## Sus scrofa MASP1 MBL associated serine protease 1

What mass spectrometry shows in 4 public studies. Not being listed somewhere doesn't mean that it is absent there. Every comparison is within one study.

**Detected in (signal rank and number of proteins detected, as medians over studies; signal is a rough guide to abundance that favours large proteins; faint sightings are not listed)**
• blood plasma; no. 150 of 1000 (1 study)
• granulosa cells; no. 510 of 3100 (1 study)
• cerebrospinal fluid; no. 300 of 740 (1 study)

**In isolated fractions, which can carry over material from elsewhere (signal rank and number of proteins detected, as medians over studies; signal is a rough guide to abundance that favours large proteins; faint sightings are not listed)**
• blood plasma, depleted of abundant proteins; no. 300 of 1100 (1 study)